**Zea mays ZEAMMB73_Zm00001d037656 Xylanase inhibitor protein 1**

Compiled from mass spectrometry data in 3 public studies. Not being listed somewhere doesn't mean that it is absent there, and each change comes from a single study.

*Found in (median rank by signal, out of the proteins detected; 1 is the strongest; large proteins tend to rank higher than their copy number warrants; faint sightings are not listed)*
callus  #220 of 1400 (1 study)
root  #480 of 1500 (2 studies, 470 to 490)

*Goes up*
callus induced from immature embryo (one month) vs immature embryo — callus induced in culture from immature zygotic embryos of maize Tuxpeño VS-535 vs immature zygotic embryos of maize Tuxpeño VS-535 — quantified only in Callus from immature (n=3)
callus induced from mature embryo (one month) vs mature embryo — callus induced in culture from mature zygotic embryos of maize Tuxpeño VS-535 vs mature zygotic embryos of maize Tuxpeño VS-535 — quantified only in Callus from mature (n=3)